Title: Zea mays LOC100382075, 60S ribosomal protein L4-1

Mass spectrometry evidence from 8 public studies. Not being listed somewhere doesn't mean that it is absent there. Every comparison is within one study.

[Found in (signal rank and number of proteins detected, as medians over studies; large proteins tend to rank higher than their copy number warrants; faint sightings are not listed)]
root (Zea mays with Herbaspirillum seropedicae)  #200 of 1000 (1 study)
root  #300 of 1200 (3 studies, 240 to 850)
leaf (Zea mays with Bipolaris maydis)  #230 of 680 (1 study)
leaf  #370 of 1500 (3 studies, 220 to 460)
embryo  #420 of 1700 (1 study)
callus  #790 of 1100 (1 study)

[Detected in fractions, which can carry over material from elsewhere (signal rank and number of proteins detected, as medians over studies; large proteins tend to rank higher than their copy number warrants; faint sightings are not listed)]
root, soluble fraction  #47 of 1100 (1 study)

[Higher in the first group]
PEG osmotic stress vs control in tolerant line, in leaves of popcorn maize seedlings of the osmotic-tolerant inbred line 1824-2: 1.9× (n=3)
PEG osmotic stress vs control in sensitive line, in leaves of popcorn maize seedlings of the osmotic-sensitive inbred line 1877-3: 2.2× (n=3)

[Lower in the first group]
callus induced from mature embryo (one month) vs mature embryo, in callus induced in culture from mature zygotic embryos of maize Tuxpeño VS-535 vs mature zygotic embryos of maize Tuxpeño VS-535: 1.5× (n=3)
water stress vs well-watered, in leaves of drought-sensitive popcorn inbred line L61 (Zea mays var. everta): 6.8× (n=3)